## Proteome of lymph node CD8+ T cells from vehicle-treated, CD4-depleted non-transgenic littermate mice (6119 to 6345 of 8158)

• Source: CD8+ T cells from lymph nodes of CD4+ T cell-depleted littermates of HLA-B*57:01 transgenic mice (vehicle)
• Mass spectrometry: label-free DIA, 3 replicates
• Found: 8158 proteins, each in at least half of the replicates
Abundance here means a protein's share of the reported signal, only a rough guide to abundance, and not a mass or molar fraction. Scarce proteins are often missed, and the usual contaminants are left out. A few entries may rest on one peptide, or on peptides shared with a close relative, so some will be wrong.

Rank	Gene	Accession	Protein	Share (ppm)
6119	Ltb	P41155	Lymphotoxin-beta	3.1
6120	Fam76a	Q922G2	Protein FAM76A	3.1
6121	Ap5s1	Q9D742	AP-5 complex subunit sigma-1	3.1
6122	Actn2	Q9JI91	Alpha-actinin-2	3.1
6123	Minpp1	Q9Z2L6	Multiple inositol polyphosphate phosphatase 1	3.1
6124	Ydjc	Q14BV6	Carbohydrate deacetylase	3.1
6125	Kifbp	Q6ZPU9	KIF-binding protein	3.1
6126	Thg1l	Q9CY52	Probable tRNA(His) guanylyltransferase	3.1
6127	Tbc1d20	Q9D9I4	TBC1 domain family member 20	3.1
6128	Tti1	Q91V83	TELO2-interacting protein 1 homolog	3.1
6129	Clcn4	Q61418	H(+)/Cl(-) exchange transporter 4	3.1
6130	Gpbp1l1	Q6NZP2	Vasculin-like protein 1	3.1
6131	Fuca2	Q99KR8	Plasma alpha-L-fucosidase	3.1
6132	Zbtb17	Q60821	Zinc finger and BTB domain-containing protein 17	3.1
6133	Tbc1d25	A1A5B6	TBC1 domain family member 25	3.1
6134	Rtn1	Q8K0T0	Reticulon-1	3.1
6135	P33monox	Q9DBN4	Putative monooxygenase p33MONOX	3.1
6136	Hirip3	Q8BLH7	HIRA-interacting protein 3	3.1
6137	Max	P28574	Protein max	3.1
6138	Stk3	Q9JI10	Serine/threonine-protein kinase 3	3.1
6139	Ms4a1	P19437	B-lymphocyte antigen CD20	3.1
6140	Atp9b	P98195	Probable phospholipid-transporting ATPase IIB	3.1
6141	Dusp19	Q8K4T5	Dual specificity protein phosphatase 19	3.1
6142	Ccdc69	Q3TCJ8	Coiled-coil domain-containing protein 69	3.1
6143	Cep78	Q6IRU7	Centrosomal protein of 78 kDa	3.1
6144	Dnajc21	E9Q8D0	DnaJ homolog subfamily C member 21	3.1
6145	Cyth2	P63034	Cytohesin-2	3.1
6146	Aff2	O55112	AF4/FMR2 family member 2	3.1
6147	Chil3	O35744	Chitinase-like protein 3	3.1
6148	Ugdh	O70475	UDP-glucose 6-dehydrogenase	3.1
6149	Prxl2b	Q9DB60	Prostamide/prostaglandin F synthase	3.1
6150	Mfsd6	Q8CBH5	Major facilitator superfamily domain-containing protein 6	3.1
6151	Tafazzin	Q91WF0	Tafazzin	3.1
6152	Tst	P52196	Thiosulfate sulfurtransferase	3.1
6153	Dgkh	D3YXJ0	Diacylglycerol kinase eta	3.1
6154	Elac1	Q8VEB6	Zinc phosphodiesterase ELAC protein 1	3.1
6155	Lysmd1	Q9D0E3	LysM and putative peptidoglycan-binding domain-containing protein 1	3.1
6156	Hps1	O08983	BLOC-3 complex member HPS1	3.1
6157	Rnf138	Q9CQE0	E3 ubiquitin-protein ligase RNF138	3.1
6158	Mapkbp1	Q6NS57	Mitogen-activated protein kinase-binding protein 1	3.1
6159	Foxp4	Q9DBY0	Forkhead box protein P4	3.1
6160	Pigw	Q8C398	Glucosaminyl-phosphatidylinositol-acyltransferase PIGW	3.1
6161	Ccdc134	Q8C7V8	Coiled-coil domain-containing protein 134	3.1
6162	Arhgap12	Q8C0D4	Rho GTPase-activating protein 12	3
6163	Coa5	Q99M07	Cytochrome c oxidase assembly factor 5	3
6164	Lyrm2	Q8R033	LYR motif-containing protein 2	3
6165	Mbip	Q99LQ1	MAP3K12-binding inhibitory protein 1	3
6166	Abcc4	E9Q236	ATP-binding cassette sub-family C member 4	3
6167	C1galt1c1	Q9JMG2	C1GALT1-specific chaperone 1	3
6168	Sec14l1	A8Y5H7	SEC14-like protein 1	3
6169	Cbfa2t3	O54972	Protein CBFA2T3	3
6170	Pdzd11	Q9CZG9	PDZ domain-containing protein 11	3
6171	Sirpa	P97797	Tyrosine-protein phosphatase non-receptor type substrate 1	3
6172	Bsdc1	Q80Y55	BSD domain-containing protein 1	3
6173	Pecr	Q99MZ7	Peroxisomal trans-2-enoyl-CoA reductase	3
6174	Dtnbp1	Q91WZ8	Dysbindin	3
6175	Gprin3	Q8BWS5	G protein-regulated inducer of neurite outgrowth 3	3
6176	Egr2	P08152	E3 SUMO-protein ligase EGR2	3
6177	Zc3hav1l	Q8BFR1	Zinc finger CCCH-type antiviral protein 1-like	3
6178	Slc41a3	Q921R8	Solute carrier family 41 member 3	3
6179	Parl	Q5XJY4	Presenilin-associated rhomboid-like protein, mitochondrial	3
6180	Ino80c	Q8BHA0	INO80 complex subunit C	3
6181	Decr2	Q9WV68	Peroxisomal 2,4-dienoyl-CoA reductase [(3E)-enoyl-CoA-producing]	3
6182	Aagab	Q8R2R3	Alpha- and gamma-adaptin-binding protein p34	3
6183	Phlpp1	Q8CHE4	PH domain leucine-rich repeat-containing protein phosphatase 1	3
6184	B3GNT2	Q9Z222	N-acetyllactosaminide beta-1,3-N-acetylglucosaminyltransferase 2	3
6185	Bend3	Q6PAL0	BEN domain-containing protein 3	3
6186	Castor2	Q8CAB8	Cytosolic arginine sensor for mTORC1 subunit 2	3
6187	Jak2	Q62120	Tyrosine-protein kinase JAK2	3
6188	Fbxo33	Q8VE08	F-box only protein 33	3
6189	Hipk1	O88904	Homeodomain-interacting protein kinase 1	3
6190	Mrps33	Q9D2R8	Small ribosomal subunit protein mS33	3
6191	Slc44a1	Q6X893	Choline transporter-like protein 1	3
6192	Rybp	Q8CCI5	RING1 and YY1-binding protein	3
6193	Wdcp	Q6NV72	WD repeat and coiled-coil-containing protein	3
6194	Chchd6	Q91VN4	MICOS complex subunit Mic25	3
6195	Dhrs11	Q3U0B3	Dehydrogenase/reductase SDR family member 11	3
6196	Pgpep1	Q9ESW8	Pyroglutamyl-peptidase 1	3
6197	Gon7	P0C8B4	EKC/KEOPS complex subunit GON7	3
6198	Spryd7	Q3TFQ1	SPRY domain-containing protein 7	3
6199	Cnrip1	Q5M8N0	CB1 cannabinoid receptor-interacting protein 1	3
6200	Znf639	Q99KZ6	Zinc finger protein 639	3
6201	Pde8a	O88502	High affinity cAMP-specific and IBMX-insensitive 3',5'-cyclic phosphodiesterase 8A	3
6202	Usb1	Q91W78	U6 snRNA phosphodiesterase 1	3
6203	Cfap298	Q8BL95	Cilia- and flagella-associated protein 298	3
6204	Myom1	Q62234	Myomesin-1	3
6205	Srebf2	Q3U1N2	Sterol regulatory element-binding protein 2	3
6206	Rpp14	Q9CQH8	Ribonuclease P protein subunit p14	3
6207	Edem3	Q2HXL6	ER degradation-enhancing alpha-mannosidase-like protein 3	3
6208	Sugp2	Q8CH09	SURP and G-patch domain-containing protein 2	3
6209	Lpin1	Q91ZP3	Phosphatidate phosphatase LPIN1	3
6210	Ercc6	F8VPZ5	DNA excision repair protein ERCC-6	3
6211	Med20	Q9R0X0	Mediator of RNA polymerase II transcription subunit 20	3
6212	Mapkap1	Q8BKH7	Target of rapamycin complex 2 subunit MAPKAP1	3
6213	Med18	Q9CZ82	Mediator of RNA polymerase II transcription subunit 18	3
6214	Appbp2	Q9DAX9	Amyloid protein-binding protein 2	3
6215	Yju2b	Q9D516	Probable splicing factor YJU2B	3
6216	Mical3	Q8CJ19	[F-actin]-monooxygenase MICAL3	3
6217	Prim2	P33610	DNA primase large subunit	3
6218	Fcf1	Q9CTH6	rRNA-processing protein FCF1 homolog	2.9
6219	Wdfy4	E9Q2M9	WD repeat- and FYVE domain-containing protein 4	2.9
6220	Mpnd	Q3TV65	MPN domain-containing protein	2.9
6221	Ap5m1	Q8BJ63	AP-5 complex subunit mu-1	2.9
6222	Gtf2a1	Q99PM3	Transcription initiation factor IIA subunit 1	2.9
6223	Psen2	Q61144	Presenilin-2	2.9
6224	Shcbp1	Q9Z179	SHC SH2 domain-binding protein 1	2.9
6225	Kif15	Q6P9L6	Kinesin-like protein KIF15	2.9
6226	Stk16	O88697	Serine/threonine-protein kinase 16	2.9
6227	Ankrd54	Q91WK7	Ankyrin repeat domain-containing protein 54	2.9
6228	Senp8	Q9D2Z4	Sentrin-specific protease 8	2.9
6229	Gys1	Q9Z1E4	Glycogen [starch] synthase, muscle	2.9
6230	Pigp	Q9JHG1	Phosphatidylinositol N-acetylglucosaminyltransferase subunit P	2.9
6231	DSCC1	Q14AI0	Sister chromatid cohesion protein DCC1	2.9
6232	Knop1	Q9Z2Q2	Lysine-rich nucleolar protein 1	2.9
6233	Itm2c	Q91VK4	Integral membrane protein 2C	2.9
6234	Syk	P48025	Tyrosine-protein kinase SYK	2.9
6235	Abcb10	Q9JI39	ATP-binding cassette sub-family B member 10, mitochondrial	2.9
6236	Trp53inp1	Q9QXE4	Tumor protein p53-inducible nuclear protein 1	2.9
6237	Slc12a9	Q99MR3	Solute carrier family 12 member 9	2.9
6238	Etv3	Q8R4Z4	ETS translocation variant 3	2.9
6239	Ubac1	Q8VDI7	Ubiquitin-associated domain-containing protein 1	2.9
6240	Atp2b2	Q9R0K7	Plasma membrane calcium-transporting ATPase 2	2.9
6241	Peds1	Q99LQ7	Plasmanylethanolamine desaturase 1	2.9
6242	Det1	Q9D0A0	DET1 homolog	2.9
6243	Pacc1	Q9D771	Proton-activated chloride channel	2.9
6244	Map3k1	P53349	Mitogen-activated protein kinase kinase kinase 1	2.9
6245	Rreb1	Q3UH06	Ras-responsive element-binding protein 1	2.9
6246	Lhpp	Q9D7I5	Phospholysine phosphohistidine inorganic pyrophosphate phosphatase	2.9
6247	Slc9a9	Q8BZ00	Sodium/hydrogen exchanger 9	2.9
6248	Rfx2	P48379	DNA-binding protein RFX2	2.9
6249	Ankrd39	Q9D2X0	Ankyrin repeat domain-containing protein 39	2.9
6250	Fbxo9	Q8BK06	F-box only protein 9	2.9
6251	Tusc3	Q8BTV1	Dolichyl-diphosphooligosaccharide--protein glycosyltransferase subunit TUSC3	2.9
6252	Dennd3	A2RT67	DENN domain-containing protein 3	2.9
6253	Kat14	Q8CID0	Cysteine-rich protein 2-binding protein	2.9
6254	Mindy1	Q76LS9	Ubiquitin carboxyl-terminal hydrolase MINDY-1	2.9
6255	Kmt5b	Q3U8K7	Histone-lysine N-methyltransferase KMT5B	2.9
6256	Acp2	P24638	Lysosomal acid phosphatase	2.9
6257	Arhgap10	Q6Y5D8	Rho GTPase-activating protein 10	2.9
6258	Cldnd1	Q9CQX5	Claudin domain-containing protein 1	2.9
6259	Tsen2	Q6P7W5	tRNA-splicing endonuclease subunit Sen2	2.9
6260	Rfxap	Q8VCG9	Regulatory factor X-associated protein	2.9
6261	Nckipsd	Q9ESJ4	NCK-interacting protein with SH3 domain	2.9
6262	Ss18l2	Q9D174	SS18-like protein 2	2.9
6263	Prepl	Q8C167	Prolyl endopeptidase-like	2.9
6264	Cd200	O54901	OX-2 membrane glycoprotein	2.9
6265	Slc31a1	Q8K211	High affinity copper uptake protein 1	2.9
6266	Bri3	P28662	Membrane protein BRI3	2.9
6267	Anapc16	Q9CPV2	Anaphase-promoting complex subunit 16	2.8
6268	Zcchc2	Q69ZB8	Zinc finger CCHC domain-containing protein 2	2.8
6269	Zcchc10	Q9CX48	Zinc finger CCHC domain-containing protein 10	2.8
6270	Vgll4	Q80V24	Transcription cofactor vestigial-like protein 4	2.8
6271	Il12rb1	Q60837	Interleukin-12 receptor subunit beta-1	2.8
6272	Ube2l6	Q9QZU9	Ubiquitin/ISG15-conjugating enzyme E2 L6	2.8
6273	Ttf2	Q5NC05	Transcription termination factor 2	2.8
6274	Commd8	Q9CZG3	COMM domain-containing protein 8	2.8
6275	Susd2	Q9DBX3	Sushi domain-containing protein 2	2.8
6276	Fut8	Q9WTS2	Alpha-(1,6)-fucosyltransferase	2.8
6277	Slc25a44	Q8BGF9	Solute carrier family 25 member 44	2.8
6278	Pank3	Q8R2W9	Pantothenate kinase 3	2.8
6279	Pttg1ip	Q8R143	Pituitary tumor-transforming gene 1 protein-interacting protein	2.8
6280	Gtpbp2	Q3UJK4	GTP-binding protein 2	2.8
6281	Ccser2	Q3UHI0	Serine-rich coiled-coil domain-containing protein 2	2.8
6282	Kif11	Q6P9P6	Kinesin-like protein KIF11	2.8
6283	Mtatp8	P03930	ATP synthase F(0) complex subunit 8	2.8
6284	Stard10	Q9JMD3	START domain-containing protein 10	2.8
6285	Hsd17b7	O88736	3-keto-steroid reductase/17-beta-hydroxysteroid dehydrogenase 7	2.8
6286	Cdk10	Q3UMM4	Cyclin-dependent kinase 10	2.8
6287	Gpsm1	Q6IR34	G-protein-signaling modulator 1	2.8
6288	Alkbh1	P0CB42	Nucleic acid dioxygenase ALKBH1	2.8
6289	Slc39a7	Q31125	Zinc transporter SLC39A7	2.8
6290	Mvb12b	Q6KAU4	Multivesicular body subunit 12B	2.8
6291	Mib2	Q8R516	E3 ubiquitin-protein ligase MIB2	2.8
6292	Btbd1	P58544	BTB/POZ domain-containing protein 1	2.8
6293	Arel1	Q8CHG5	Apoptosis-resistant E3 ubiquitin protein ligase 1	2.8
6294	Cnot11	Q9CWN7	CCR4-NOT transcription complex subunit 11	2.8
6295	Rbm4	Q8C7Q4	RNA-binding protein 4	2.8
6296	Tet3	Q8BG87	Methylcytosine dioxygenase TET3	2.8
6297	B3gat3	P58158	Galactosylgalactosylxylosylprotein 3-beta-glucuronosyltransferase 3	2.8
6298	Cab39l	Q9DB16	Calcium-binding protein 39-like	2.8
6299	C1qc	Q02105	Complement C1q subcomponent subunit C	2.8
6300	Q8K039	Q8K039	Uncharacterized protein KIAA1143 homolog	2.8
6301	Sh3bgrl2	Q8BG73	SH3 domain-binding glutamic acid-rich-like protein 2	2.8
6302	Cry1	P97784	Cryptochrome-1	2.8
6303	Dock1	Q8BUR4	Dedicator of cytokinesis protein 1	2.8
6304	Camkk2	Q8C078	Calcium/calmodulin-dependent protein kinase kinase 2	2.8
6305	Zcchc9	Q8R1J3	Zinc finger CCHC domain-containing protein 9	2.8
6306	Cyp2b19	O55071	Cytochrome P450 2B19	2.8
6307	Hmg20b	Q9Z104	SWI/SNF-related matrix-associated actin-dependent regulator of chromatin subfamily E member 1-related	2.8
6308	Sirt6	P59941	NAD-dependent protein deacylase sirtuin-6	2.8
6309	Ankrd27	Q3UMR0	Ankyrin repeat domain-containing protein 27	2.8
6310	Rarg	P18911	Retinoic acid receptor gamma	2.8
6311	Cep19	Q9CQA8	Centrosomal protein of 19 kDa	2.8
6312	Tm7sf3	Q9CRG1	Transmembrane 7 superfamily member 3	2.8
6313	Pex7	P97865	Peroxisomal targeting signal 2 receptor	2.8
6314	Sccpdh	Q8R127	Saccharopine dehydrogenase-like oxidoreductase	2.8
6315	Dyrk2	Q5U4C9	Dual specificity tyrosine-phosphorylation-regulated kinase 2	2.8
6316	Dgkq	Q6P5E8	Diacylglycerol kinase theta	2.8
6317	Ifnar2	O35664	Interferon alpha/beta receptor 2	2.8
6318	N4bp2l1	Q3V2Q8	NEDD4-binding protein 2-like 1	2.8
6319	Scai	Q8C8N2	Protein SCAI	2.8
6320	Ctsg	P28293	Cathepsin G	2.8
6321	Mea1	Q64327	Male-enhanced antigen 1	2.8
6322	Calcoco1	Q8CGU1	Calcium-binding and coiled-coil domain-containing protein 1	2.8
6323	Pnisr	A2AJT4	Arginine/serine-rich protein PNISR	2.8
6324	Mgat4a	Q812G0	Alpha-1,3-mannosyl-glycoprotein 4-beta-N-acetylglucosaminyltransferase A	2.8
6325	C1d	O35473	Nuclear nucleic acid-binding protein C1D	2.8
6326	Relch	Q148V7	RAB11-binding protein RELCH	2.8
6327	Tnfrsf26	P83626	Tumor necrosis factor receptor superfamily member 26	2.8
6328	Jaml	Q80UL9	Junctional adhesion molecule-like	2.8
6329	Elmo3	Q8BYZ7	Engulfment and cell motility protein 3	2.8
6330	Rhob	P62746	Rho-related GTP-binding protein RhoB	2.8
6331	Nt5m	Q8VCE6	5'(3')-deoxyribonucleotidase, mitochondrial	2.8
6332	Itgax	Q9QXH4	Integrin alpha-X	2.7
6333	Tlr9	Q9EQU3	Toll-like receptor 9	2.7
6334	Cip2a	Q8BWY9	Protein CIP2A	2.7
6335	Fbxl15	Q91W61	F-box/LRR-repeat protein 15	2.7
6336	Slc12a2	P55012	Solute carrier family 12 member 2	2.7
6337	Lias	Q99M04	Lipoyl synthase, mitochondrial	2.7
6338	Cenpq	Q9CPQ5	Centromere protein Q	2.7
6339	Srp19	Q9D7A6	Signal recognition particle 19 kDa protein	2.7
6340	Nfic	P70255	Nuclear factor 1 C-type	2.7
6341	Folr2	Q05685	Folate receptor beta	2.7
6342	Zfand6	Q9DCH6	AN1-type zinc finger protein 6	2.7
6343	Rad51ap1	Q8C551	RAD51-associated protein 1	2.7
6344	Smr3a	Q61900	Submaxillary gland androgen-regulated protein 3A	2.7
6345	Swt1	Q9DBQ9	Transcriptional protein SWT1	2.7